# Bacillus subtilis birA (Bifunctional ligase/repressor BirA) [P0CI75]

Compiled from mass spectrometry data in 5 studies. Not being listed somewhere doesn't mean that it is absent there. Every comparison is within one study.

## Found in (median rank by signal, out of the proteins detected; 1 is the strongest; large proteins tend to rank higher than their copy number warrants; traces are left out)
cultured cells  no. 1000 of 1700 (4 studies, 960 to 1100)
pellicle biofilm  no. 1500 of 2500 (1 study)

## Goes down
20 h vs 8 h of biofilm growth — pellicle biofilm of Bacillus subtilis NCIB 3610 — 1.7-fold (n=3)
32 h vs 8 h of biofilm growth — pellicle biofilm of Bacillus subtilis NCIB 3610 — 2.2-fold (n=3)